Pachytene checkpoint protein 2 homolog (TRIP13), Gallus gallus

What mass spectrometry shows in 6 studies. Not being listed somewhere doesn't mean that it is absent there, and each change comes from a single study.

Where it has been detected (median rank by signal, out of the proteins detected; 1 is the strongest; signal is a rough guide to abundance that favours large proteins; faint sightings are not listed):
midbrain  no. 970 of 5800 (1 study)
DT40 cells  no. 1300 of 5100 (2 studies, 740 to 1900)
liver  no. 2300 of 5300 (1 study)
DF-1 cells  no. 1900 of 2800 (1 study)
bursa of Fabricius (Gallus gallus with Reticuloendotheliosis virus)  no. 3800 of 5600 (1 study)

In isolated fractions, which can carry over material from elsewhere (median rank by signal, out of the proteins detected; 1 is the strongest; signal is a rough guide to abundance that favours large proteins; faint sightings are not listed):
DT40 cells, chromatin  no. 1200 of 4200 (1 study)